## Rattus norvegicus Unc93b1 Unc-93 homolog B1, TLR signaling regulator [D3ZDJ4]

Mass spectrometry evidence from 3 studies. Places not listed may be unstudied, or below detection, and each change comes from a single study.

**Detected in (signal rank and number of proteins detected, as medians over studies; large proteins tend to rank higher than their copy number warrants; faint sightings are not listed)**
- NR8383 cells [#3000 of 6000 (1 study)]

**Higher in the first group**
- NHE6 knockout vs wild type, in hippocampus of young (1.5-month-old) male rats: 1.6-fold (n=7)
- NHE6 knockout vs wild type, in hippocampus of 8.5-month-old male rats: 2.2-fold (n=7)

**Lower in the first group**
- angiotumoroid (tumor cells plus microvascular fragments) vs microvascular fragment spheroid, in angiotumoroids of primary rat breast tumor cells co-cultured with adipose-derived microvascular fragments in low-attachment culture vs spheroids of rat adipose-derived microvascular fragments grown in low-attachment culture: 1.7-fold (n=4)